Dmel\CG15877 IP09724p in Drosophila melanogaster

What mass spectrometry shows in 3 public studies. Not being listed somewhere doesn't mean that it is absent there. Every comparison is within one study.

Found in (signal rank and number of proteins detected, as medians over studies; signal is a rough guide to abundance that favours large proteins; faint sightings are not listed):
- S2R+ cells — no. 2600 of 4200 (1 study)
- prepupa — no. 3900 of 6900 (1 study)

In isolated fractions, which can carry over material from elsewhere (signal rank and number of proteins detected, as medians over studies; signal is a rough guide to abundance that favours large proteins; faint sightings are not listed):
- L2-4 cells, final pellet — no. 410 of 3300 (1 study)